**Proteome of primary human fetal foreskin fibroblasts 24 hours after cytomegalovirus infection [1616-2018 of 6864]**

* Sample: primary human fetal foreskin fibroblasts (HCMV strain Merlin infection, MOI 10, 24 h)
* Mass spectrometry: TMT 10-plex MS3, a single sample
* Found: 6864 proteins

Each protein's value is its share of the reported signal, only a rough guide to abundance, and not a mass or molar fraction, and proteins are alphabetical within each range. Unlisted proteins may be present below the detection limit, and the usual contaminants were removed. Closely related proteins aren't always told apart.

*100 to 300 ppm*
symbol	protein	organism
AARS1	Alanine--tRNA ligase, cytoplasmic	Homo sapiens
ACBD5	Acyl-CoA-binding domain-containing protein 5	Homo sapiens
ACTL6A	Actin-like protein 6A	Homo sapiens
ADGRE5	Adhesion G protein-coupled receptor E5	Homo sapiens
ADRM1	Proteasomal ubiquitin receptor ADRM1	Homo sapiens
AFG2A	ATPase family gene 2 protein homolog A	Homo sapiens
AGO2	Protein argonaute-2	Homo sapiens
AHCYL2	Adenosylhomocysteinase 3	Homo sapiens
AHSA1	Activator of 90 kDa heat shock protein ATPase homolog 1	Homo sapiens
AK2	Adenylate kinase 2, mitochondrial	Homo sapiens
AKAP17A	A-kinase anchor protein 17A	Homo sapiens
ALDH2	Aldehyde dehydrogenase, mitochondrial	Homo sapiens
ANKRD17	Ankyrin repeat domain-containing protein 17	Homo sapiens
ANXA7	Annexin A7	Homo sapiens
AP1M1	AP-1 complex subunit mu-1	Homo sapiens
AP2A2	AP-2 complex subunit alpha-2	Homo sapiens
AP3M1	AP-3 complex subunit mu-1	Homo sapiens
ARFGEF1	Brefeldin A-inhibited guanine nucleotide-exchange protein 1	Homo sapiens
ARHGEF2	Rho guanine nucleotide exchange factor 2	Homo sapiens
ARID1A	AT-rich interactive domain-containing protein 1A	Homo sapiens
ARIH1	E3 ubiquitin-protein ligase ARIH1	Homo sapiens
ARL1	ADP-ribosylation factor-like protein 1	Homo sapiens
ARMCX1	Armadillo repeat-containing X-linked protein 1	Homo sapiens
ARPC1A	Actin-related protein 2/3 complex subunit 1A	Homo sapiens
ARPC5	Actin-related protein 2/3 complex subunit 5	Homo sapiens
ATAD3A	ATPase family AAA domain-containing protein 3A	Homo sapiens
ATF6	Cyclic AMP-dependent transcription factor ATF-6 alpha	Homo sapiens
ATL1	Atlastin-1	Homo sapiens
ATP2C1	Calcium-transporting ATPase type 2C member 1	Homo sapiens
ATP6V1H	V-type proton ATPase subunit H	Homo sapiens
BCAS2	Pre-mRNA-splicing factor SPF27	Homo sapiens
BCAT2	Branched-chain-amino-acid aminotransferase, mitochondrial	Homo sapiens
BCL2L2	Bcl-2-like protein 2	Homo sapiens
BIRC6	Dual E2 ubiquitin-conjugating enzyme/E3 ubiquitin-protein ligase BIRC6	Homo sapiens
BOP1	Ribosome biogenesis protein BOP1	Homo sapiens
BRF1	Transcription factor IIIB 90 kDa subunit	Homo sapiens
BZW2	eIF5-mimic protein 1	Homo sapiens
C3	Complement C3	Homo sapiens
C9orf78	Splicing factor C9orf78	Homo sapiens
CAMK2B	Calcium/calmodulin-dependent protein kinase type II subunit beta	Homo sapiens
CAMK2D	Calcium/calmodulin-dependent protein kinase type II subunit delta	Homo sapiens
CAPZA2	F-actin-capping protein subunit alpha-2	Homo sapiens
CBR1	Carbonyl reductase [NADPH] 1	Homo sapiens
CBX3	Chromobox protein homolog 3	Homo sapiens
CC2D1B	Coiled-coil and C2 domain-containing protein 1B	Homo sapiens
CCDC86	Coiled-coil domain-containing protein 86	Homo sapiens
CDH13	Cadherin-13	Homo sapiens
CDH2	Cadherin-2	Homo sapiens
CDK12	Cyclin-dependent kinase 12	Homo sapiens
CDK2	Cyclin-dependent kinase 2	Homo sapiens
CFDP1	Craniofacial development protein 1	Homo sapiens
CHAF1A	Chromatin assembly factor 1 subunit A	Homo sapiens
CHAMP1	Chromosome alignment-maintaining phosphoprotein 1	Homo sapiens
CIRBP	Cold-inducible RNA-binding protein	Homo sapiens
CKAP2	Cytoskeleton-associated protein 2	Homo sapiens
CLCN7	H(+)/Cl(-) exchange transporter 7	Homo sapiens
CLTB	Clathrin light chain B	Homo sapiens
CMTR1	Cap-specific mRNA (nucleoside-2'-O-)-methyltransferase 1	Homo sapiens
COG1	Conserved oligomeric Golgi complex subunit 1	Homo sapiens
COG7	Conserved oligomeric Golgi complex subunit 7	Homo sapiens
COL14A1	Collagen alpha-1(XIV) chain	Homo sapiens
COL4A2	Collagen alpha-2(IV) chain	Homo sapiens
COX4I1	Cytochrome c oxidase subunit 4 isoform 1, mitochondrial	Homo sapiens
COX5A	Cytochrome c oxidase subunit 5A, mitochondrial	Homo sapiens
CPSF3	Cleavage and polyadenylation specificity factor subunit 3	Homo sapiens
CPSF4	Cleavage and polyadenylation specificity factor subunit 4	Homo sapiens
CPT2	Carnitine O-palmitoyltransferase 2, mitochondrial	Homo sapiens
CTBP2	C-terminal-binding protein 2	Homo sapiens
CWC15	Spliceosome-associated protein CWC15 homolog	Homo sapiens
CYC1	Cytochrome c1, heme protein, mitochondrial	Homo sapiens
DCTN2	Dynactin subunit 2	Homo sapiens
DDB2	DNA damage-binding protein 2	Homo sapiens
DDR2	Discoidin domain-containing receptor 2	Homo sapiens
DDX54	ATP-dependent RNA helicase DDX54	Homo sapiens
DDX56	Probable ATP-dependent RNA helicase DDX56	Homo sapiens
DHX33	ATP-dependent RNA helicase DHX33	Homo sapiens
DLG1	Disks large homolog 1	Homo sapiens
DLG5	Disks large homolog 5	Homo sapiens
DNAJB4	DnaJ homolog subfamily B member 4	Homo sapiens
DNM2	Dynamin-2	Homo sapiens
DNM3	Dynamin-3	Homo sapiens
DOCK5	Dedicator of cytokinesis protein 5	Homo sapiens
DPM1	Dolichol-phosphate mannosyltransferase subunit 1	Homo sapiens
ECE1	Endothelin-converting enzyme 1	Homo sapiens
ECI2	Enoyl-CoA delta isomerase 2	Homo sapiens
EDEM3	ER degradation-enhancing alpha-mannosidase-like protein 3	Homo sapiens
EFR3A	Protein EFR3 homolog A	Homo sapiens
EHD1	EH domain-containing protein 1	Homo sapiens
EHD4	EH domain-containing protein 4	Homo sapiens
EHMT1	Histone-lysine N-methyltransferase EHMT1	Homo sapiens
EIF4H	Eukaryotic translation initiation factor 4H	Homo sapiens
ELMOD2	ELMO domain-containing protein 2	Homo sapiens
EMC3	ER membrane protein complex subunit 3	Homo sapiens
ENAH	Protein enabled homolog	Homo sapiens
ENG	Endoglin	Homo sapiens
EP400	E1A-binding protein p400	Homo sapiens
EPM2AIP1	EPM2A-interacting protein 1	Homo sapiens
EPPK1	Epiplakin	Homo sapiens
EPS15	Epidermal growth factor receptor substrate 15	Homo sapiens
ERBIN	Erbin	Homo sapiens
ERCC3	General transcription and DNA repair factor IIH helicase/translocase subunit XPB	Homo sapiens
ESD	S-formylglutathione hydrolase	Homo sapiens
ESF1	ESF1 homolog	Homo sapiens
ETFDH	Electron transfer flavoprotein-ubiquinone oxidoreductase, mitochondrial	Homo sapiens
EWSR1	RNA-binding protein EWS	Homo sapiens
EXOC2	Exocyst complex component 2	Homo sapiens
EXOC5	Exocyst complex component 5	Homo sapiens
EXOSC3	Exosome complex component RRP40	Homo sapiens
EXOSC5	Exosome complex component RRP46	Homo sapiens
FAM3C	Protein FAM3C	Homo sapiens
FAR1	Fatty acyl-CoA reductase 1	Homo sapiens
FECH	Ferrochelatase, mitochondrial	Homo sapiens
FGF2	Fibroblast growth factor 2	Homo sapiens
FIP1L1	Pre-mRNA 3'-end-processing factor FIP1	Homo sapiens
FKBP11	Peptidyl-prolyl cis-trans isomerase FKBP11	Homo sapiens
FKBP14	Peptidyl-prolyl cis-trans isomerase FKBP14	Homo sapiens
FMNL2	Formin-like protein 2	Homo sapiens
FNBP4	Formin-binding protein 4	Homo sapiens
FSTL1	Follistatin-related protein 1	Homo sapiens
FTH1	Ferritin heavy chain	Homo sapiens
FUT8	Alpha-(1,6)-fucosyltransferase	Homo sapiens
GALNS	N-acetylgalactosamine-6-sulfatase	Homo sapiens
GALNT11	Polypeptide N-acetylgalactosaminyltransferase 11	Homo sapiens
GATAD2A	Transcriptional repressor p66-alpha	Homo sapiens
GBE1	1,4-alpha-glucan-branching enzyme	Homo sapiens
GCC1	GRIP and coiled-coil domain-containing protein 1	Homo sapiens
GFM2	Ribosome-releasing factor 2, mitochondrial	Homo sapiens
GLE1	mRNA export factor GLE1	Homo sapiens
GLOD4	Glyoxalase domain-containing protein 4	Homo sapiens
GNA11	Guanine nucleotide-binding protein subunit alpha-11	Homo sapiens
GNA13	Guanine nucleotide-binding protein subunit alpha-13	Homo sapiens
GNPDA1	Glucosamine-6-phosphate deaminase 1	Homo sapiens
GPKOW	G-patch domain and KOW motifs-containing protein	Homo sapiens
GPS1	COP9 signalosome complex subunit 1	Homo sapiens
GSR	Glutathione reductase, mitochondrial	Homo sapiens
GSTM1	Glutathione S-transferase Mu 1	Homo sapiens
GTF3C5	General transcription factor 3C polypeptide 5	Homo sapiens
HELLS	Lymphoid-specific helicase	Homo sapiens
HERC4	Probable E3 ubiquitin-protein ligase HERC4	Homo sapiens
HLA-C	HLA class I histocompatibility antigen, C alpha chain	Homo sapiens
HMGN1	Non-histone chromosomal protein HMG-14	Homo sapiens
HMOX1	Heme oxygenase 1	Homo sapiens
HMOX2	Heme oxygenase 2	Homo sapiens
HSD17B10	3-hydroxyacyl-CoA dehydrogenase type-2	Homo sapiens
HSPA13	Heat shock 70 kDa protein 13	Homo sapiens
HTATIP2	Protein HTATIP2	Homo sapiens
IMP3	U3 small nucleolar ribonucleoprotein protein IMP3	Homo sapiens
INTS13	Integrator complex subunit 13	Homo sapiens
INTS4	Integrator complex subunit 4	Homo sapiens
IRF2BPL	Probable E3 ubiquitin-protein ligase IRF2BPL	Homo sapiens
ISG15	Ubiquitin-like protein ISG15	Homo sapiens
ISY1	Pre-mRNA-splicing factor ISY1 homolog	Homo sapiens
ITGA3	Integrin alpha-3	Homo sapiens
ITGA4	Integrin alpha-4	Homo sapiens
ITPR1	Inositol 1,4,5-trisphosphate-gated calcium channel ITPR1	Homo sapiens
ITPRIP	Inositol 1,4,5-trisphosphate receptor-interacting protein	Homo sapiens
ITSN2	Intersectin-2	Homo sapiens
JAK1	Tyrosine-protein kinase JAK1	Homo sapiens
KANK2	KN motif and ankyrin repeat domain-containing protein 2	Homo sapiens
KCTD10	BTB/POZ domain-containing adapter for CUL3-mediated RhoA degradation protein 3	Homo sapiens
L1CAM	Neural cell adhesion molecule L1	Homo sapiens
LAS1L	Ribosomal biogenesis protein LAS1L	Homo sapiens
LBR	Delta(14)-sterol reductase LBR	Homo sapiens
LGALS8	Galectin-8	Homo sapiens
MACROH2A2	Core histone macro-H2A.2	Homo sapiens
MAP1S	Microtubule-associated protein 1S	Homo sapiens
MAPRE1	Microtubule-associated protein RP/EB family member 1	Homo sapiens
MARCKS	Myristoylated alanine-rich C-kinase substrate	Homo sapiens
MAVS	Mitochondrial antiviral-signaling protein	Homo sapiens
MBNL1	Muscleblind-like protein 1	Homo sapiens
MCCC2	Methylcrotonoyl-CoA carboxylase beta chain, mitochondrial	Homo sapiens
MDH1	Malate dehydrogenase, cytoplasmic	Homo sapiens
MEPCE	7SK snRNA methylphosphate capping enzyme	Homo sapiens
METTL3	N(6)-adenosine-methyltransferase catalytic subunit METTL3	Homo sapiens
MINPP1	Multiple inositol polyphosphate phosphatase 1	Homo sapiens
MIOS	GATOR2 complex protein MIOS	Homo sapiens
MOV10	Helicase MOV-10	Homo sapiens
MPDZ	Multiple PDZ domain protein	Homo sapiens
MRPL15	Large ribosomal subunit protein uL15m	Homo sapiens
MRPL16	Large ribosomal subunit protein uL16m	Homo sapiens
MRPL20	Large ribosomal subunit protein bL20m	Homo sapiens
MRPL37	Large ribosomal subunit protein mL37	Homo sapiens
MRPL4	Large ribosomal subunit protein uL4m	Homo sapiens
MRPL47	Large ribosomal subunit protein uL29m	Homo sapiens
MRPL58	Large ribosomal subunit protein mL62	Homo sapiens
MRPS17	Small ribosomal subunit protein uS17m	Homo sapiens
MRPS27	Small ribosomal subunit protein mS27	Homo sapiens
MRPS9	Small ribosomal subunit protein uS9m	Homo sapiens
MTCH2	Mitochondrial carrier homolog 2	Homo sapiens
MTPAP	Poly(A) RNA polymerase, mitochondrial	Homo sapiens
MYCBP2	E3 ubiquitin-protein ligase MYCBP2	Homo sapiens
NAA50	N-alpha-acetyltransferase 50	Homo sapiens
NARS1	Asparagine--tRNA ligase, cytoplasmic	Homo sapiens
NARS2	Asparaginyl-tRNA synthetase	Homo sapiens
NCBP1	Nuclear cap-binding protein subunit 1	Homo sapiens
NCOR1	Nuclear receptor corepressor 1	Homo sapiens
NDUFA12	NADH dehydrogenase [ubiquinone] 1 alpha subcomplex subunit 12	Homo sapiens
NDUFA6	NADH dehydrogenase [ubiquinone] 1 alpha subcomplex subunit 6	Homo sapiens
NDUFB10	NADH dehydrogenase [ubiquinone] 1 beta subcomplex subunit 10	Homo sapiens
NDUFC2	NADH dehydrogenase [ubiquinone] 1 subunit C2	Homo sapiens
NDUFV1	NADH dehydrogenase [ubiquinone] flavoprotein 1, mitochondrial	Homo sapiens
NEPRO	Nucleolus and neural progenitor protein	Homo sapiens
NF2	Merlin	Homo sapiens
NFS1	Cysteine desulfurase	Homo sapiens
NIBAN1	Protein Niban 1	Homo sapiens
NMT1	Glycylpeptide N-tetradecanoyltransferase 1	Homo sapiens
NNMT	Nicotinamide N-methyltransferase	Homo sapiens
NOL10	Nucleolar protein 10	Homo sapiens
NPLOC4	Nuclear protein localization protein 4 homolog	Homo sapiens
NRDC	Nardilysin	Homo sapiens
NSRP1	Nuclear speckle splicing regulatory protein 1	Homo sapiens
NUDT9	ADP-ribose pyrophosphatase, mitochondrial	Homo sapiens
NUP160	Nuclear pore complex protein Nup160	Homo sapiens
NUP88	Nuclear pore complex protein Nup88	Homo sapiens
OAS3	2'-5'-oligoadenylate synthase 3	Homo sapiens
OASL	2'-5'-oligoadenylate synthase-like protein	Homo sapiens
ODR4	Protein odr-4 homolog	Homo sapiens
OS9	Protein OS-9	Homo sapiens
OSBPL3	Oxysterol-binding protein-related protein 3	Homo sapiens
OXA1L	Mitochondrial inner membrane protein OXA1L	Homo sapiens
PCBP1	Poly(rC)-binding protein 1	Homo sapiens
PCGF2	Polycomb group RING finger protein 2	Homo sapiens
PCMT1	Protein-L-isoaspartate(D-aspartate) O-methyltransferase	Homo sapiens
PCYT1A	Choline-phosphate cytidylyltransferase A	Homo sapiens
PDAP1	28 kDa heat- and acid-stable phosphoprotein	Homo sapiens
PDE12	2',5'-phosphodiesterase 12	Homo sapiens
PDLIM5	PDZ and LIM domain protein 5	Homo sapiens
PDPR	Pyruvate dehydrogenase phosphatase regulatory subunit, mitochondrial	Homo sapiens
PEAK1	Inactive tyrosine-protein kinase PEAK1	Homo sapiens
PFKP	ATP-dependent 6-phosphofructokinase, platelet type	Homo sapiens
PGM1	Phosphoglucomutase-1	Homo sapiens
PGM3	Phosphoacetylglucosamine mutase	Homo sapiens
PHAX	Phosphorylated adapter RNA export protein	Homo sapiens
PHF6	PHD finger protein 6	Homo sapiens
PIGS	GPI-anchor transamidase component PIGS	Homo sapiens
PIP4K2B	Phosphatidylinositol 5-phosphate 4-kinase type-2 beta	Homo sapiens
PNO1	RNA-binding protein PNO1	Homo sapiens
PNP	Purine nucleoside phosphorylase	Homo sapiens
POLD1	DNA polymerase delta catalytic subunit	Homo sapiens
POLR3B	DNA-directed RNA polymerase III subunit RPC2	Homo sapiens
POM121	Nuclear envelope pore membrane protein POM 121	Homo sapiens
PON2	Serum paraoxonase/arylesterase 2	Homo sapiens
POSTN	Periostin	Homo sapiens
PPIH	Peptidyl-prolyl cis-trans isomerase H	Homo sapiens
PPME1	Protein phosphatase methylesterase 1	Homo sapiens
PPP2R5D	Serine/threonine-protein phosphatase 2A 56 kDa regulatory subunit delta isoform	Homo sapiens
PPWD1	Peptidylprolyl isomerase domain and WD repeat-containing protein 1	Homo sapiens
PRCP	Lysosomal Pro-X carboxypeptidase	Homo sapiens
PRDX2	Peroxiredoxin-2	Homo sapiens
PREP	Prolyl endopeptidase	Homo sapiens
PRKAA1	5'-AMP-activated protein kinase catalytic subunit alpha-1	Homo sapiens
PRKAR2A	cAMP-dependent protein kinase type II-alpha regulatory subunit	Homo sapiens
PRKCA	Protein kinase C alpha type	Homo sapiens
PRKCD	Protein kinase C delta type	Homo sapiens
PRRC1	Protein PRRC1	Homo sapiens
PSAT1	Phosphoserine aminotransferase	Homo sapiens
PSMB6	Proteasome subunit beta type-6	Homo sapiens
PSMD5	26S proteasome non-ATPase regulatory subunit 5	Homo sapiens
PSMD7	26S proteasome non-ATPase regulatory subunit 7	Homo sapiens
PSME4	Proteasome activator complex subunit 4	Homo sapiens
PTBP3	Polypyrimidine tract-binding protein 3	Homo sapiens
PTPN11	Tyrosine-protein phosphatase non-receptor type 11	Homo sapiens
PTRH2	Peptidyl-tRNA hydrolase 2, mitochondrial	Homo sapiens
PURB	Transcriptional regulator protein Pur-beta	Homo sapiens
PYGL	Glycogen phosphorylase, liver form	Homo sapiens
RAB21	Ras-related protein Rab-21	Homo sapiens
RAB31	Ras-related protein Rab-31	Homo sapiens
RAB6A	Ras-related protein Rab-6A	Homo sapiens
RACGAP1	Rac GTPase-activating protein 1	Homo sapiens
RAE1	mRNA export factor RAE1	Homo sapiens
RBM5	RNA-binding protein 5	Homo sapiens
RBM6	RNA-binding protein 6	Homo sapiens
RCN2	Reticulocalbin-2	Homo sapiens
RCN3	Reticulocalbin-3	Homo sapiens
RDH11	Retinol dehydrogenase 11	Homo sapiens
RFC2	Replication factor C subunit 2	Homo sapiens
RFC5	Replication factor C subunit 5	Homo sapiens
RHEB	GTP-binding protein Rheb	Homo sapiens
RHOG	Rho-related GTP-binding protein RhoG	Homo sapiens
RINT1	RAD50-interacting protein 1	Homo sapiens
RMDN2	Regulator of microtubule dynamics protein 2	Homo sapiens
RMND1	Required for meiotic nuclear division protein 1 homolog	Homo sapiens
RNH1	Ribonuclease inhibitor	Homo sapiens
RPL35	Large ribosomal subunit protein uL29	Homo sapiens
RPL37	Large ribosomal subunit protein eL37	Homo sapiens
RPL38	Large ribosomal subunit protein eL38	Homo sapiens
RPL7L1	Ribosomal protein uL30-like	Homo sapiens
RPS25	Small ribosomal subunit protein eS25	Homo sapiens
RPUSD2	Pseudouridylate synthase RPUSD2	Homo sapiens
RRAGD	Ras-related GTP-binding protein D	Homo sapiens
RSU1	Ras suppressor protein 1	Homo sapiens
RUFY1	RUN and FYVE domain-containing protein 1	Homo sapiens
S100A13	Protein S100-A13	Homo sapiens
S100A4	Protein S100-A4	Homo sapiens
SCAF4	SR-related and CTD-associated factor 4	Homo sapiens
SEPTIN8	Septin-8	Homo sapiens
SERPINE2	Glia-derived nexin	Homo sapiens
SETD2	Histone-lysine N-methyltransferase SETD2	Homo sapiens
SFSWAP	Splicing factor, suppressor of white-apricot homolog	Homo sapiens
SFXN1	Sideroflexin-1	Homo sapiens
SIAE	Sialate O-acetylesterase	Homo sapiens
SKIC2	Superkiller complex protein 2	Homo sapiens
SKIC8	Superkiller complex protein 8	Homo sapiens
SLC12A4	Solute carrier family 12 member 4	Homo sapiens
SLC25A11	Mitochondrial 2-oxoglutarate/malate carrier protein	Homo sapiens
SLC25A22	Mitochondrial glutamate carrier 1	Homo sapiens
SLIRP	SRA stem-loop-interacting RNA-binding protein, mitochondrial	Homo sapiens
SLK	STE20-like serine/threonine-protein kinase	Homo sapiens
SMAP	Small acidic protein	Homo sapiens
SMARCAD1	SWI/SNF-related matrix-associated actin-dependent regulator of chromatin subfamily A containing DEAD/H box 1	Homo sapiens
SMARCB1	SWI/SNF-related matrix-associated actin-dependent regulator of chromatin subfamily B member 1	Homo sapiens
SMC2	Structural maintenance of chromosomes protein 2	Homo sapiens
SNRPF	Small nuclear ribonucleoprotein F	Homo sapiens
SNX1	Sorting nexin-1	Homo sapiens
SPARC	SPARC	Homo sapiens
SPART	Spartin	Homo sapiens
SPCS2	Signal peptidase complex subunit 2	Homo sapiens
SPTBN2	Spectrin beta chain, non-erythrocytic 2	Homo sapiens
SQLE	Squalene monooxygenase	Homo sapiens
SRP14	Signal recognition particle 14 kDa protein	Homo sapiens
SRPK2	SRSF protein kinase 2	Homo sapiens
SRPRB	Signal recognition particle receptor subunit beta	Homo sapiens
SRRM1	Serine/arginine repetitive matrix protein 1	Homo sapiens
SRSF11	Serine/arginine-rich splicing factor 11	Homo sapiens
SRSF3	Serine/arginine-rich splicing factor 3	Homo sapiens
SSBP1	Single-stranded DNA-binding protein, mitochondrial	Homo sapiens
SSR4	Translocon-associated protein subunit delta	Homo sapiens
ST13P5	Putative protein FAM10A5	Homo sapiens
STAM	Signal transducing adapter molecule 1	Homo sapiens
STAT6	Signal transducer and activator of transcription 6	Homo sapiens
STIM1	Stromal interaction molecule 1	Homo sapiens
STRIP1	Striatin-interacting protein 1	Homo sapiens
STRN	Striatin	Homo sapiens
STRN3	Striatin-3	Homo sapiens
STX8	Syntaxin-8	Homo sapiens
STXBP1	Syntaxin-binding protein 1	Homo sapiens
SUGT1	Protein SGT1 homolog	Homo sapiens
SUMO1	Small ubiquitin-related modifier 1	Homo sapiens
SUMO3	Small ubiquitin-related modifier 3	Homo sapiens
SUN1	SUN domain-containing protein 1	Homo sapiens
SUZ12	Polycomb protein SUZ12	Homo sapiens
SYNM	Synemin	Homo sapiens
TARDBP	TAR DNA-binding protein 43	Homo sapiens
TBC1D23	TBC1 domain family member 23	Homo sapiens
TBL1X	F-box-like/WD repeat-containing protein TBL1X	Homo sapiens
TBL3	Transducin beta-like protein 3	Homo sapiens
TCAF1	TRPM8 channel-associated factor 1	Homo sapiens
TCEAL3	Transcription elongation factor A protein-like 3	Homo sapiens
TCEAL4	Transcription elongation factor A protein-like 4	Homo sapiens
TERF2IP	Telomeric repeat-binding factor 2-interacting protein 1	Homo sapiens
THOC1	THO complex subunit 1	Homo sapiens
THOC3	THO complex subunit 3	Homo sapiens
THY1	Thy-1 membrane glycoprotein	Homo sapiens
TIAL1	Nucleolysin TIAR	Homo sapiens
TIMM10	Mitochondrial import inner membrane translocase subunit Tim10	Homo sapiens
TIMP1	Metalloproteinase inhibitor 1	Homo sapiens
TMA16	Translation machinery-associated protein 16	Homo sapiens
TMED2	Transmembrane emp24 domain-containing protein 2	Homo sapiens
TMEM131	Transmembrane protein 131	Homo sapiens
TMEM185B	Transmembrane protein 185B	Homo sapiens
TMEM87A	Transmembrane protein 87A	Homo sapiens
TOR1B	Torsin-1B	Homo sapiens
TRMT61A	tRNA (adenine(58)-N(1))-methyltransferase catalytic subunit TRMT61A	Homo sapiens
TSR1	Pre-rRNA-processing protein TSR1 homolog	Homo sapiens
TUBB6	Tubulin beta-6 chain	Homo sapiens
TXN	Thioredoxin	Homo sapiens
TXNL4A	Thioredoxin-like protein 4A	Homo sapiens
UAP1	UDP-N-acetylhexosamine pyrophosphorylase	Homo sapiens
UBE2N	Ubiquitin-conjugating enzyme E2 N	Homo sapiens
UBE4A	Ubiquitin conjugation factor E4 A	Homo sapiens
UBLCP1	Ubiquitin-like domain-containing CTD phosphatase 1	Homo sapiens
UCHL5	Ubiquitin carboxyl-terminal hydrolase isozyme L5	Homo sapiens
UL37	UL37 immediate early glycoprotein	Human cytomegalovirus
UL69	mRNA export factor ICP27 homolog	Human cytomegalovirus
UNC45A	Protein unc-45 homolog A	Homo sapiens
UQCRB	Cytochrome b-c1 complex subunit 7	Homo sapiens
USP14	Ubiquitin carboxyl-terminal hydrolase 14	Homo sapiens
USP15	Ubiquitin carboxyl-terminal hydrolase 15	Homo sapiens
USP39	Ubiquitin carboxyl-terminal hydrolase 39	Homo sapiens
VBP1	Prefoldin subunit 3	Homo sapiens
VPS18	Vacuolar protein sorting-associated protein 18 homolog	Homo sapiens
VPS29	Vacuolar protein sorting-associated protein 29	Homo sapiens
VPS41	Vacuolar protein sorting-associated protein 41 homolog	Homo sapiens
VRK1	Serine/threonine-protein kinase VRK1	Homo sapiens
WARS1	Tryptophan--tRNA ligase, cytoplasmic	Homo sapiens
WASHC4	WASH complex subunit 4	Homo sapiens
WDR26	WD repeat-containing protein 26	Homo sapiens
WDR33	pre-mRNA 3' end processing protein WDR33	Homo sapiens
WDR5	WD repeat-containing protein 5	Homo sapiens
WDR70	WD repeat-containing protein 70	Homo sapiens
WFS1	Wolframin	Homo sapiens
WNT5A	Protein Wnt-5a	Homo sapiens
WTAP	Pre-mRNA-splicing regulator WTAP	Homo sapiens
XRN1	5'-3' exoribonuclease 1	Homo sapiens
YKT6	Synaptobrevin homolog YKT6	Homo sapiens
YWHAG	14-3-3 protein gamma	Homo sapiens
ZC3H18	Zinc finger CCCH domain-containing protein 18	Homo sapiens
ZC3H7B	Zinc finger CCCH domain-containing protein 7B	Homo sapiens
ZFC3H1	Zinc finger C3H1 domain-containing protein	Homo sapiens
ZNF207	BUB3-interacting and GLEBS motif-containing protein ZNF207	Homo sapiens
ZNF598	E3 ubiquitin-protein ligase ZNF598	Homo sapiens
ZNF622	Cytoplasmic 60S subunit biogenesis factor ZNF622	Homo sapiens
ZRANB2	Zinc finger Ran-binding domain-containing protein 2	Homo sapiens